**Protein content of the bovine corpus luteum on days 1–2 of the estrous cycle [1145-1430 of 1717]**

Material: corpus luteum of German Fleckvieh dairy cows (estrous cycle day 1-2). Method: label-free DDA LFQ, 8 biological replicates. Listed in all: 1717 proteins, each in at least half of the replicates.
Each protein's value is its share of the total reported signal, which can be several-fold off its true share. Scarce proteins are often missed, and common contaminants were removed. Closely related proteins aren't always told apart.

1145. LCP1 – Lymphocyte cytosolic protein 1 [A0A3Q1LSN0] — 35 ppm
1146. SLMAP – Sarcolemma associated protein [A0A3Q1NKS0] — 35 ppm, detected in 6 of 8
1147. CRYAB – Alpha-crystallin B chain [P02510] — 35 ppm, detected in 7 of 8
1148. PPP1CB – Serine/threonine-protein phosphatase PP1-beta catalytic subunit [Q3SWW9] — 35 ppm, detected in 7 of 8
1149. EIF4EBP1 – Eukaryotic translation initiation factor 4E-binding protein 1 [Q0P5A7] — 35 ppm, detected in 5 of 8
1150. PFDN5 – Prefoldin subunit 5 [Q8HYI9] — 34 ppm, detected in 7 of 8
1151. GLB1 – Beta-galactosidase [Q58D55] — 34 ppm
1152. NENF – Neudesin [Q1JQA5] — 34 ppm, detected in 7 of 8
1153. RNASE4 – Ribonuclease 4 [P15467] — 34 ppm
1154. CRYZ – Zeta-crystallin [O97764] — 34 ppm, detected in 7 of 8
1155. HNRNPH2 – Heterogeneous nuclear ribonucleoprotein H2 [Q3SZF3] — 34 ppm
1156. AP2M1 – AP-2 complex subunit mu [Q3ZC13] — 34 ppm
1157. STBD1 – Starch binding domain 1 [E1BAJ4] — 34 ppm, detected in 6 of 8
1158. VPS26A – Vacuolar protein sorting-associated protein 26A [Q0VD53] — 33 ppm, detected in 7 of 8
1159. CUTA – Protein CutA [P69678] — 33 ppm, detected in 6 of 8
1160. EWSR1 – EWS RNA binding protein 1 [A0A3S5ZPJ4] — 33 ppm, detected in 7 of 8
1161. NAXE – NAD(P)H-hydrate epimerase [Q6QRN6] — 33 ppm, detected in 6 of 8
1162. SUB1 – Activated RNA polymerase II transcriptional coactivator p15 [A7YWC6] — 33 ppm
1163. DCPS – m7GpppX diphosphatase [Q8MJJ7] — 33 ppm
1164. ENOPH1 – Enolase-phosphatase E1 [Q0VD27] — 33 ppm
1165. NUCKS1 – Nuclear ubiquitous casein and cyclin-dependent kinase substrate 1 [Q29S11] — 33 ppm, detected in 7 of 8
1166. SNX1 – Sorting nexin-1 [Q05B62] — 33 ppm
1167. MFGE8 – Lactadherin [Q95114] — 33 ppm, detected in 6 of 8
1168. CLPTM1 – Putative lipid scramblase CLPTM1 [Q2NL17] — 33 ppm, detected in 6 of 8
1169. AFM – Afamin [G3MYZ3] — 33 ppm
1170. ACSL4 – long-chain-fatty-acid--CoA ligase [A0A3Q1LZ55] — 32 ppm, detected in 6 of 8
1171. MCAM – Melanoma cell adhesion molecule [E1BHQ9] — 32 ppm
1172. SNX12 – SNX12 protein [A6QR61] — 32 ppm, detected in 7 of 8
1173. MCM6 – DNA replication licensing factor MCM6 [Q2KIZ8] — 32 ppm, detected in 5 of 8
1174. NTMT1 – N-terminal Xaa-Pro-Lys N-methyltransferase 1 [Q2T9N3] — 32 ppm, detected in 5 of 8
1175. DHRS1 – Dehydrogenase/reductase (SDR family) member 1 [Q2KIS4] — 32 ppm, detected in 5 of 8
1176. FUCA1 – Tissue alpha-L-fucosidase [Q2KIM0] — 32 ppm
1177. NDUFS8 – NADH dehydrogenase [ubiquinone] iron-sulfur protein 8, mitochondrial [P42028] — 32 ppm, detected in 7 of 8
1178. SNRNP70 – U1 small nuclear ribonucleoprotein 70 kDa [Q1RMR2] — 32 ppm
1179. ABCB1 – ATP binding cassette subfamily B member 1 [A0A3Q1MB23] — 32 ppm, detected in 6 of 8
1180. EIF5 – Eukaryotic translation initiation factor 5 [F1N0F7] — 32 ppm, detected in 6 of 8
1181. PPA2 – inorganic diphosphatase [A0A3Q1LXA8] — 32 ppm, detected in 7 of 8
1182. MSMO1 – Methylsterol monooxygenase 1 [A6H7G3] — 31 ppm, detected in 4 of 8
1183. PHF5A – PHD finger protein 5A [A4FV59] — 31 ppm
1184. RPS13 – Small ribosomal subunit protein uS15 [Q56JX8] — 31 ppm, detected in 7 of 8
1185. RPS15 – Small ribosomal subunit protein uS19 [Q56K10] — 31 ppm, detected in 5 of 8
1186. CTNND1 – Catenin delta 1 [A0A3Q1LZ84] — 31 ppm
1187. CNN2 – Calponin-2 [Q3SYU6] — 31 ppm, detected in 7 of 8
1188. DUT – Deoxyuridine 5-triphosphate nucleotidohydrolase [Q2NKU1] — 31 ppm, detected in 5 of 8
1189. EIF2A – Eukaryotic translation initiation factor 2A [A0A3Q1M2B7] — 31 ppm, detected in 6 of 8
1190. NUP93 – Nuclear pore complex protein Nup93 [A5PJZ5] — 31 ppm, detected in 7 of 8
1191. ACADS – short-chain acyl-CoA dehydrogenase [F1MVL2] — 31 ppm
1192. SNRPE – Small nuclear ribonucleoprotein E [A4FUI2] — 31 ppm, detected in 6 of 8
1193. PCOLCE – Procollagen C-endopeptidase enhancer [Q2HJB6] — 31 ppm
1194. CYCS – Cytochrome c [P62894] — 30 ppm, detected in 5 of 8
1195. OSBP – Oxysterol-binding protein [E1BPW1] — 30 ppm
1196. RPL31 – Large ribosomal subunit protein eL31 [Q56JX3] — 30 ppm, detected in 7 of 8
1197. MAN2A1 – Alpha-mannosidase [F1N7T2] — 30 ppm, detected in 6 of 8
1198. UBAP2L – UBAP2L protein [A6QLT5] — 30 ppm, detected in 6 of 8
1199. CPT2 – Carnitine O-palmitoyltransferase 2, mitochondrial [Q2KJB7] — 30 ppm, detected in 7 of 8
1200. PTPA – Serine/threonine-protein phosphatase 2A activator [Q2KJ44] — 30 ppm, detected in 7 of 8
1201. SPR – Sepiapterin reductase [Q17QK8] — 30 ppm, detected in 6 of 8
1202. FBLIM1 – Filamin-binding LIM protein 1 [Q1JQB5] — 30 ppm, detected in 7 of 8
1203. PTGR2 – Prostaglandin reductase 2 [Q32L99] — 30 ppm, detected in 6 of 8
1204. TIMM13 – Mitochondrial import inner membrane translocase subunit [A1A4M0] — 30 ppm, detected in 6 of 8
1205. SNU13 – NHP2-like protein 1 [Q3B8S0] — 30 ppm, detected in 6 of 8
1206. APRT – Adenine phosphoribosyltransferase [Q56JW4] — 30 ppm
1207. ECH1 – Enoyl-CoA hydratase 1 [A0A3Q1LS67] — 30 ppm, detected in 7 of 8
1208. LOC104968484 – Ig-like domain-containing protein [A0A3Q1MFI7] — 30 ppm, detected in 5 of 8
1209. ARF6 – ADP-ribosylation factor 6 [G3N3N1] — 30 ppm, detected in 5 of 8
1210. RPS16 – Small ribosomal subunit protein uS9 [Q3T0X6] — 30 ppm, detected in 6 of 8
1211. PRORSD1 – Prolyl-tRNA synthetase associated domain-containing protein 1 [A1A4Q2] — 29 ppm, detected in 6 of 8
1212. SUN2 – Sad1 and UNC84 domain containing 2 [A6QLV1] — 29 ppm, detected in 5 of 8
1213. PC – Pyruvate carboxylase, mitochondrial [Q29RK2] — 29 ppm, detected in 5 of 8
1214. FAM3C – Protein FAM3C [A5PKI3] — 29 ppm
1215. SPTB – Spectrin beta chain [F1MKE9] — 29 ppm, detected in 7 of 8
1216. GJA1 – Gap junction alpha-1 protein [P18246] — 29 ppm
1217. BANF1 – Barrier-to-autointegration factor [P61283] — 29 ppm, detected in 5 of 8
1218. SCFD1 – Sec1 family domain containing 1 [E1BG76] — 29 ppm, detected in 6 of 8
1219. HAGH – Hydroxyacylglutathione hydrolase, mitochondrial [Q3B7M2] — 29 ppm, detected in 7 of 8
1220. NDUFC2 – NADH dehydrogenase [ubiquinone] 1 subunit C2 [Q02827] — 29 ppm, detected in 6 of 8
1221. COPS5 – COP9 signalosome subunit 5 [F1MBP8] — 29 ppm, detected in 7 of 8
1222. ALAD – Delta-aminolevulinic acid dehydratase [Q58DK5] — 29 ppm, detected in 5 of 8
1223. MESD – LRP chaperone MESD [Q3T0U1] — 29 ppm, detected in 7 of 8
1224. MCM2 – DNA replication licensing factor MCM2 [A0A3Q1LKN6] — 29 ppm, detected in 5 of 8
1225. MTAP – S-methyl-5'-thioadenosine phosphorylase [Q3MHF7] — 29 ppm, detected in 6 of 8
1226. PSMB5 – Proteasome subunit beta type-5 [Q32KL2] — 29 ppm, detected in 7 of 8
1227. GOLGA2 – Golgin A2 [E1BLT0] — 28 ppm, detected in 6 of 8
1228. YKT6 – Synaptobrevin homolog YKT6 [Q3T000] — 28 ppm, detected in 6 of 8
1229. SEC24D – SEC24 homolog D, COPII coat complex component [F1MV07] — 28 ppm, detected in 6 of 8
1230. TM9SF3 – Transmembrane 9 superfamily member [E1BMF1] — 28 ppm, detected in 6 of 8
1231. HDHD2 – Haloacid dehalogenase-like hydrolase domain-containing protein 2 [Q3ZCH9] — 28 ppm, detected in 7 of 8
1232. PSMB9 – Proteasome subunit beta type-9 [Q3SZC2] — 28 ppm
1233. VNN2 – Vanin 2 [F1N3U5] — 28 ppm, detected in 6 of 8
1234. RAB8A – Ras-related protein Rab-8A [A4FV54] — 28 ppm
1235. COL18A1 – COL18A1 protein [A8E654] — 28 ppm, detected in 7 of 8
1236. SUMO1 – Small ubiquitin-related modifier 1 [A0A3Q1M137] — 28 ppm
1237. EIF4A3 – Eukaryotic initiation factor 4A-III [Q2NL22] — 28 ppm
1238. CATHL4 – Cathelicidin-4 [P33046] — 28 ppm, detected in 5 of 8
1239. LUC7L2 – LUC7 like 2, pre-mRNA splicing factor [G3MY01] — 28 ppm
1240. PON1 – Paraoxonase [Q2KIW1] — 28 ppm, detected in 6 of 8
1241. RPL27A – Large ribosomal subunit protein uL15 [Q56K03] — 28 ppm, detected in 6 of 8
1242. MX1 – Interferon-induced GTP-binding protein Mx1 [P79135] — 27 ppm, detected in 6 of 8
1243. ATP1B3 – Sodium/potassium-transporting ATPase subunit beta-3 [Q3T0C6] — 27 ppm, detected in 6 of 8
1244. COPS2 – COP9 signalosome complex subunit 2 [G3X736] — 27 ppm, detected in 7 of 8
1245. SLC25A1 – Tricarboxylate transport protein, mitochondrial [P79110] — 27 ppm, detected in 6 of 8
1246. PDXDC1 – Pyridoxal-dependent decarboxylase domain-containing protein 1 [A7MBC2] — 27 ppm, detected in 6 of 8
1247. MBNL1 – Muscleblind like splicing regulator 1 [A0A3Q1MI77] — 27 ppm, detected in 7 of 8
1248. NPC2 – NPC intracellular cholesterol transporter 2 [P79345] — 27 ppm, detected in 5 of 8
1249. FERMT2 – FERM domain containing kindlin 2 [A7MB21] — 27 ppm, detected in 6 of 8
1250. PAPSS2 – 3-phosphoadenosine 5-phosphosulfate synthase 2 [F1N085] — 27 ppm, detected in 5 of 8
1251. PPP2R2A – Serine/threonine-protein phosphatase 2A 55 kDa regulatory subunit B [F1MG56] — 27 ppm, detected in 7 of 8
1252. SLC25A13 – Solute carrier family 25 member 13 [A0A3Q1MJF5] — 27 ppm, detected in 6 of 8
1253. COX6A1 – Cytochrome c oxidase subunit 6A1, mitochondrial [P13182] — 27 ppm, detected in 5 of 8
1254. GLIPR2 – GLI pathogenesis-related 2 [Q0VCH9] — 27 ppm, detected in 6 of 8
1255. KHDRBS1 – KH RNA binding domain containing, signal transduction associated 1 [Q29RQ2] — 27 ppm
1256. MCM7 – DNA replication licensing factor MCM7 [Q3ZBH9] — 27 ppm, detected in 5 of 8
1257. CYP51A1 – Lanosterol 14-alpha demethylase [Q4PJW3] — 27 ppm, detected in 4 of 8
1258. ATP6V1G1 – V-type proton ATPase subunit G 1 [P79251] — 27 ppm, detected in 5 of 8
1259. RPL18A – Large ribosomal subunit protein eL20 [Q3T003] — 27 ppm, detected in 6 of 8
1260. MVD – Diphosphomevalonate decarboxylase [Q0P570] — 27 ppm, detected in 5 of 8
1261. EFEMP2 – EGF containing fibulin extracellular matrix protein 2 [Q0IIG2] — 26 ppm, detected in 6 of 8
1262. PAFAH1B1 – Platelet-activating factor acetylhydrolase IB subunit beta [P43033] — 26 ppm, detected in 7 of 8
1263. AP1G1 – AP-1 complex subunit gamma [G3MZH4] — 26 ppm, detected in 7 of 8
1264. SEPTIN8 – Septin-8 [Q0VCP4] — 26 ppm, detected in 7 of 8
1265. MARCKSL1 – MARCKS-related protein [Q0VBZ9] — 26 ppm, detected in 7 of 8
1266. UBFD1 – UBFD1 protein [A6QQL4] — 26 ppm, detected in 5 of 8
1267. PSMB3 – Proteasome subunit beta type-3 [P33672] — 26 ppm, detected in 7 of 8
1268. PALLD – Palladin, cytoskeletal associated protein [A0A3Q1LG90] — 26 ppm, detected in 6 of 8
1269. CPNE1 – Copine-1 [Q08DB4] — 26 ppm
1270. BCAM – Basal cell adhesion molecule [Q9MZ08] — 26 ppm, detected in 6 of 8
1271. TOLLIP – Toll-interacting protein [Q2LGB5] — 25 ppm, detected in 5 of 8
1272. SLC25A24 – Mitochondrial adenyl nucleotide antiporter SLC25A24 [A5PJZ1] — 25 ppm, detected in 7 of 8
1273. MAP1A – Microtubule associated protein 1A [G3MYP5] — 25 ppm, detected in 6 of 8
1274. TM9SF2 – Transmembrane 9 superfamily member [F1N672] — 25 ppm, detected in 6 of 8
1275. SBDS – Ribosome maturation protein SBDS [Q3SWZ6] — 25 ppm, detected in 6 of 8
1276. ACSF2 – Medium-chain acyl-CoA ligase ACSF2, mitochondrial [Q17QJ1] — 25 ppm, detected in 6 of 8
1277. PPP5C – Serine/threonine-protein phosphatase [F1N719] — 25 ppm, detected in 7 of 8
1278. DDX21 – RNA helicase [F6QHI8] — 25 ppm, detected in 5 of 8
1279. CTBP1 – C-terminal binding protein 1 [F1MYP4] — 25 ppm, detected in 6 of 8
1280. F13A1 – Coagulation factor XIII A chain [F1MW44] — 25 ppm, detected in 5 of 8
1281. CSNK2B – Casein kinase II subunit beta [P67868] — 25 ppm, detected in 6 of 8
1282. RPS23 – Small ribosomal subunit protein uS12 [Q3T199] — 25 ppm, detected in 6 of 8
1283. RAB21 – Ras-related protein Rab-21 [Q17R06] — 25 ppm, detected in 6 of 8
1284. TRAPPC3 – Trafficking protein particle complex subunit [A0A3Q1MRB3] — 25 ppm, detected in 7 of 8
1285. SQOR – Sulfide quinone oxidoreductase [F1MKF8] — 25 ppm, detected in 6 of 8
1286. G5E5T5 – Ig-like domain-containing protein — 25 ppm, detected in 5 of 8
1287. C6 – Complement component C6 [Q29RU4] — 25 ppm, detected in 6 of 8
1288. EIF3M – Eukaryotic translation initiation factor 3 subunit M [Q3T148] — 25 ppm, detected in 6 of 8
1289. NDUFA10 – NADH dehydrogenase [ubiquinone] 1 alpha subcomplex subunit 10, mitochondrial [P34942] — 25 ppm, detected in 5 of 8
1290. CHORDC1 – Cysteine and histidine-rich domain-containing protein 1 [Q29RL2] — 24 ppm, detected in 6 of 8
1291. RAB10 – Ras-related protein Rab-10 [A6QLS9] — 24 ppm, detected in 6 of 8
1292. EDF1 – Endothelial differentiation-related factor 1 [Q3T0V7] — 24 ppm, detected in 5 of 8
1293. PPME1 – Protein phosphatase methylesterase 1 [Q58DN4] — 24 ppm, detected in 6 of 8
1294. KPNA6 – Importin subunit alpha-7 [Q0V7M0] — 24 ppm, detected in 6 of 8
1295. RBM39 – RNA binding motif protein 39 [A0A3Q1LWZ4] — 24 ppm, detected in 7 of 8
1296. ANXA3 – Annexin A3 [Q3SWX7] — 24 ppm, detected in 6 of 8
1297. PFAS – phosphoribosylformylglycinamidine synthase [F1N4K1] — 24 ppm, detected in 6 of 8
1298. ACE2 – Angiotensin-converting enzyme 2 [Q58DD0] — 24 ppm, detected in 5 of 8
1299. PPP1R7 – Protein phosphatase 1 regulatory subunit 7 [Q3T0W4] — 24 ppm
1300. BZW1 – Basic leucine zipper and W2 domains 1 [F1MZK4] — 24 ppm, detected in 6 of 8
1301. MTDH – Metadherin [A0A3Q1LV65] — 24 ppm, detected in 6 of 8
1302. CTPS1 – CTP synthase [A0JNE9] — 24 ppm, detected in 5 of 8
1303. NPLOC4 – NPL4 homolog, ubiquitin recognition factor [F1N7U2] — 24 ppm, detected in 7 of 8
1304. SKIC8 – Superkiller complex protein 8 [Q32LN7] — 24 ppm, detected in 6 of 8
1305. RPL17 – Large ribosomal subunit protein uL22 [Q3T025] — 24 ppm, detected in 6 of 8
1306. DNAJB11 – DnaJ homolog subfamily B member 11 [Q3ZBA6] — 24 ppm, detected in 7 of 8
1307. COPS6 – COP9 signalosome complex subunit 6 [A6QQ21] — 24 ppm, detected in 7 of 8
1308. RRM1 – Ribonucleoside-diphosphate reductase [F1MSF1] — 23 ppm, detected in 5 of 8
1309. FARSB – Phenylalanine--tRNA ligase beta subunit [A8E4P2] — 23 ppm, detected in 6 of 8
1310. SRP68 – Signal recognition particle subunit SRP68 [A0A3Q1LNK7] — 23 ppm
1311. MARCKS – Myristoylated alanine-rich C-kinase substrate [P12624] — 23 ppm, detected in 5 of 8
1312. CORO1A – Coronin-1A [Q92176] — 23 ppm, detected in 7 of 8
1313. IDH3B – Isocitrate dehydrogenase [NAD] subunit beta, mitochondrial [O77784] — 23 ppm, detected in 5 of 8
1314. MTCH1 – Mitochondrial carrier 1 [A7YY65] — 23 ppm, detected in 6 of 8
1315. CBX1 – Chromobox 1 [G5E6N7] — 23 ppm, detected in 5 of 8
1316. PSMB7 – Proteasome subunit beta type-7 [Q2TBP0] — 23 ppm, detected in 6 of 8
1317. CHMP5 – Charged multivesicular body protein 5 [F1MZV2] — 23 ppm, detected in 5 of 8
1318. SRP9 – Signal recognition particle 9 kDa protein [Q2NKU2] — 23 ppm, detected in 5 of 8
1319. RPL18 – Large ribosomal subunit protein eL18 [Q5E973] — 23 ppm, detected in 4 of 8
1320. SEC24C – SEC24 homolog C, COPII coat complex component [A0A3Q1LU21] — 23 ppm, detected in 7 of 8
1321. STUB1 – STIP1 homology and U-box containing protein 1 [E1B7G3] — 23 ppm, detected in 5 of 8
1322. ARPC5 – Actin-related protein 2/3 complex subunit 5 [Q3SYX9] — 23 ppm, detected in 4 of 8
1323. ARHGDIB – Rho GDP-dissociation inhibitor 2 [Q9TU03] — 23 ppm, detected in 4 of 8
1324. Ociad1 – OCIA domain-containing protein 1 [Q5E948] — 23 ppm, detected in 6 of 8
1325. MIX23 – Protein MIX23 [A4FUI1] — 22 ppm, detected in 5 of 8
1326. TXNRD1 – Thioredoxin reductase 1, cytoplasmic [O62768] — 22 ppm, detected in 7 of 8
1327. RPL15 – Large ribosomal subunit protein eL15 [Q5EAD6] — 22 ppm, detected in 6 of 8
1328. ALDH16A1 – Aldehyde dehydrogenase family 16 member A1 [A6QR56] — 22 ppm, detected in 7 of 8
1329. MARS1 – Methionine--tRNA ligase, cytoplasmic [Q2T9L8] — 22 ppm, detected in 6 of 8
1330. SLC25A5 – ADP/ATP translocase 2 [Q8SQH5] — 22 ppm, detected in 5 of 8
1331. DNAJC8 – DnaJ heat shock protein family (Hsp40) member C8 [E1BCE0] — 22 ppm, detected in 7 of 8
1332. CD58 – CD58 molecule [F6PZJ9] — 22 ppm, detected in 6 of 8
1333. GNAS – Guanine nucleotide-binding protein G(s) subunit alpha isoforms short [P04896] — 22 ppm
1334. ATP6V0D1 – V-type proton ATPase subunit d 1 [P61420] — 22 ppm, detected in 6 of 8
1335. NDUFB9 – NADH dehydrogenase [ubiquinone] 1 beta subcomplex subunit 9 [Q02369] — 22 ppm, detected in 5 of 8
1336. MCM3 – DNA replication licensing factor MCM3 [A4FUD9] — 22 ppm, detected in 5 of 8
1337. TCEA1 – Transcription elongation factor A protein 1 [Q29RL9] — 22 ppm, detected in 7 of 8
1338. SUGT1 – Protein SGT1 homolog [Q2KIK0] — 22 ppm, detected in 6 of 8
1339. PUF60 – Poly(U)-binding-splicing factor PUF60 [Q2HJG2] — 21 ppm, detected in 6 of 8
1340. FHL2 – Four and a half LIM domains protein 2 [Q2KI95] — 21 ppm, detected in 6 of 8
1341. TBC1D8B – TBC1 domain family member 8B [F1MSJ6] — 21 ppm, detected in 5 of 8
1342. SCCPDH – Saccharopine dehydrogenase-like oxidoreductase [Q3T067] — 21 ppm, detected in 5 of 8
1343. CARS1 – Cysteine--tRNA ligase, cytoplasmic [A4FUC8] — 21 ppm, detected in 5 of 8
1344. TIMM9 – Mitochondrial import inner membrane translocase subunit Tim9 [Q2KIV2] — 21 ppm, detected in 6 of 8
1345. PCCA – Propionyl-CoA carboxylase alpha chain, mitochondrial [A0A3Q1MM69] — 21 ppm, detected in 6 of 8
1346. CCS – Superoxide dismutase copper chaperone [E1BE86] — 21 ppm, detected in 5 of 8
1347. PRXL2B – Prostamide/prostaglandin F synthase [Q58CY6] — 21 ppm, detected in 7 of 8
1348. IST1 – IST1 homolog [Q3ZBV1] — 21 ppm, detected in 7 of 8
1349. GNB4 – G protein subunit beta 4 [A5PKD6] — 21 ppm, detected in 6 of 8
1350. NSF – Vesicle-fusing ATPase [F1MZU2] — 21 ppm, detected in 5 of 8
1351. UFC1 – Ubiquitin-fold modifier-conjugating enzyme 1 [Q5E953] — 21 ppm, detected in 6 of 8
1352. IGFBP7 – Insulin like growth factor binding protein 7 [F1MPP2] — 21 ppm, detected in 5 of 8
1353. CRAT – Carnitine O-acetyltransferase [Q08DN5] — 21 ppm, detected in 5 of 8
1354. NRAS – small monomeric GTPase [A5D7R9] — 21 ppm
1355. SNRPA – U1 small nuclear ribonucleoprotein A [Q2KIR1] — 21 ppm, detected in 5 of 8
1356. COL4A1 – Collagen alpha-1(IV) chain [Q7SIB2] — 20 ppm, detected in 6 of 8
1357. EPN1 – Epsin 1 [A0A3Q1MI34] — 20 ppm, detected in 6 of 8
1358. SCIN – Scinderin [Q28046] — 20 ppm, detected in 5 of 8
1359. THOP1 – Thimet oligopeptidase [Q1JPJ8] — 20 ppm, detected in 7 of 8
1360. AP1M1 – AP-1 complex subunit mu-1 [Q2KJ81] — 20 ppm, detected in 6 of 8
1361. STT3B – dolichyl-diphosphooligosaccharide--protein glycotransferase [A5D7G6] — 20 ppm, detected in 5 of 8
1362. RALA – RAS like proto-onco A [Q3ZCK2] — 20 ppm, detected in 4 of 8
1363. ZNF326 – DBIRD complex subunit ZNF326 [F1MJM0] — 20 ppm, detected in 6 of 8
1364. POSTN – Periostin [D1Z308] — 20 ppm, detected in 5 of 8
1365. SLIRP – SRA stem-loop-interacting RNA-binding protein, mitochondrial [Q32P59] — 20 ppm, detected in 6 of 8
1366. ETF1 – Eukaryotic peptide chain release factor subunit 1 [Q0VCX5] — 20 ppm, detected in 4 of 8
1367. PLPBP – Pyridoxal phosphate homeostasis protein [Q3T0G5] — 20 ppm, detected in 6 of 8
1368. SQLE – Squalene monooxygenase [A5D9A8] — 20 ppm, detected in 4 of 8
1369. PMPCB – Mitochondrial-processing peptidase subunit beta [Q3SZ71] — 20 ppm, detected in 5 of 8
1370. PMPCA – Mitochondrial-processing peptidase subunit alpha [Q0P5M8] — 20 ppm, detected in 6 of 8
1371. GFUS – GDP-L-fucose synthase [A0A3S5ZPJ7] — 20 ppm, detected in 6 of 8
1372. GALK1 – Galactokinase [A6H768] — 20 ppm, detected in 6 of 8
1373. OCRL – phosphoinositide 5-phosphatase [A0A3Q1N3L2] — 19 ppm, detected in 6 of 8
1374. MYCBP – c-Myc-binding protein [Q2TBP7] — 19 ppm, detected in 6 of 8
1375. RSU1 – Ras suppressor protein 1 [Q5E9C0] — 19 ppm
1376. THBS1 – Thrombospondin-1 [Q28178] — 19 ppm, detected in 7 of 8
1377. FLNC – Filamin C [E1BE25] — 19 ppm, detected in 4 of 8
1378. PGM3 – Phosphoacetylglucosamine mutase [F1MS56] — 19 ppm, detected in 7 of 8
1379. GALNT2 – Polypeptide N-acetylgalactosaminyltransferase [A0A3Q1M986] — 19 ppm, detected in 5 of 8
1380. RPL37A – Large ribosomal subunit protein eL43 [Q3MIC0] — 19 ppm, detected in 5 of 8
1381. CETN2 – Centrin-2 [Q2TBN3] — 19 ppm, detected in 6 of 8
1382. OXCT1 – Succinyl-CoA:3-ketoacid-coenzyme A transferase [Q24JZ7] — 19 ppm, detected in 4 of 8
1383. CPD – Carboxypeptidase D [E1BLR9] — 19 ppm, detected in 5 of 8
1384. ISOC1 – Isochorismatase domain-containing protein 1 [A6QLY4] — 19 ppm, detected in 4 of 8
1385. ME2 – Malic enzyme [Q08DM3] — 19 ppm, detected in 5 of 8
1386. GOLPH3 – Golgi phosphoprotein 3 [Q1RMW9] — 19 ppm, detected in 7 of 8
1387. RALY – RALY heteroous nuclear ribonucleoprotein [Q5E952] — 19 ppm, detected in 6 of 8
1388. RPL6 – Large ribosomal subunit protein eL6 [Q58DQ3] — 19 ppm, detected in 6 of 8
1389. U2AF2 – Splicing factor U2AF subunit [Q24JZ8] — 19 ppm, detected in 5 of 8
1390. AP2S1 – AP-2 complex subunit sigma [Q17QC5] — 18 ppm, detected in 6 of 8
1391. IQGAP2 – IQ motif containing GTPase activating protein 2 [F1MTR1] — 18 ppm, detected in 4 of 8
1392. HM13 – Histocompatibility minor 13 [F1MYW7] — 18 ppm, detected in 5 of 8
1393. RRAS – RAS related [Q2TBH2] — 18 ppm, detected in 7 of 8
1394. RPL19 – Large ribosomal subunit protein eL19 [Q3T0W9] — 18 ppm, detected in 5 of 8
1395. G3MXB5 – Ig-like domain-containing protein — 18 ppm, detected in 7 of 8
1396. ISCU – Iron-sulfur cluster assembly enzyme [Q17QE6] — 18 ppm, detected in 4 of 8
1397. TPP2 – Tripeptidyl-peptidase 2 [A5PK39] — 18 ppm, detected in 5 of 8
1398. UPF1 – UPF1 RNA helicase and ATPase [E1BEK9] — 18 ppm, detected in 6 of 8
1399. KPNA2 – Importin subunit alpha [Q3SYV6] — 18 ppm, detected in 5 of 8
1400. FNTA – Protein farnesyltransferase/geranylgeranyltransferase type-1 subunit alpha [P29702] — 18 ppm, detected in 6 of 8
1401. BIN1 – Bridging integrator 1 [E1BNG8] — 18 ppm, detected in 5 of 8
1402. SPTA1 – Spectrin alpha, erythrocytic 1 [F1MMQ8] — 18 ppm, detected in 4 of 8
1403. SRSF11 – Serine and arginine rich splicing factor 11 [Q148M1] — 18 ppm, detected in 7 of 8
1404. GSTO1 – Glutathione S-transferase omega [G3MZB0] — 18 ppm, detected in 5 of 8
1405. NUP62 – Nucleoporin 62 [A0A3Q1M9H9] — 18 ppm, detected in 7 of 8
1406. DNAJA2 – DnaJ homolog subfamily A member 2 [Q2HJ94] — 18 ppm, detected in 7 of 8
1407. BTF3L4 – Transcription factor BTF3 homolog 4 [Q2KIY7] — 18 ppm, detected in 4 of 8
1408. FKBP8 – peptidylprolyl isomerase [A0A3Q1LK42] — 18 ppm, detected in 5 of 8
1409. SNRPD1 – Small nuclear ribonucleoprotein Sm D1 [Q3ZC10] — 18 ppm, detected in 4 of 8
1410. PITPNA – Phosphatidylinositol transfer protein alpha isoform [Q2HJ54] — 18 ppm, detected in 6 of 8
1411. JPT2 – Hematological and neurological expressed 1-like [Q05B85] — 17 ppm, detected in 5 of 8
1412. DAG1 – Dystroglycan 1 [O18738] — 17 ppm, detected in 6 of 8
1413. ARMC10 – Armadillo repeat containing 10 [A0A3Q1MK64] — 17 ppm, detected in 5 of 8
1414. MAPK3 – Mitogen-activated protein kinase [A0A3Q1MNN7] — 17 ppm, detected in 7 of 8
1415. NRBP1 – Nuclear receptor binding protein 1 [Q08DY5] — 17 ppm
1416. TAPBP – Tapasin [Q2NL04] — 17 ppm, detected in 4 of 8
1417. RPS26 – Small ribosomal subunit protein eS26 [Q56JV1] — 17 ppm, detected in 4 of 8
1418. AGT – Angiotensinogen [P01017] — 17 ppm, detected in 6 of 8
1419. THRAP3 – Thyroid hormone receptor associated protein 3 [A0A3Q1NI32] — 17 ppm, detected in 7 of 8
1420. RPL14 – Large ribosomal subunit protein eL14 [Q3T0U2] — 17 ppm, detected in 5 of 8
1421. ARL1 – ADP-ribosylation factor-like protein 1 [Q2YDM1] — 17 ppm, detected in 6 of 8
1422. EIF2AK2 – Eukaryotic translation initiation factor 2-alpha kinase 2 [A0JNE6] — 17 ppm, detected in 7 of 8
1423. EIF4E – Eukaryotic translation initiation factor 4E [Q9N0T5] — 17 ppm, detected in 6 of 8
1424. LAMP1 – Lysosome-associated membrane glycoprotein 1 [Q05204] — 17 ppm, detected in 4 of 8
1425. OLFML1 – Olfactomedin like 1 [F1N583] — 17 ppm, detected in 6 of 8
1426. RPL35 – Large ribosomal subunit protein uL29 [Q3MHM7] — 17 ppm, detected in 5 of 8
1427. DEK – DEK protein [A5PJQ1] — 17 ppm, detected in 5 of 8
1428. SEC23B – Protein transport protein Sec23B [Q3SZN2] — 17 ppm, detected in 6 of 8
1429. HDDC2 – 5'-deoxynucleotidase HDDC2 [Q0P565] — 17 ppm, detected in 5 of 8
1430. JUP – Junction plakoglobin [Q8SPJ1] — 16 ppm, detected in 5 of 8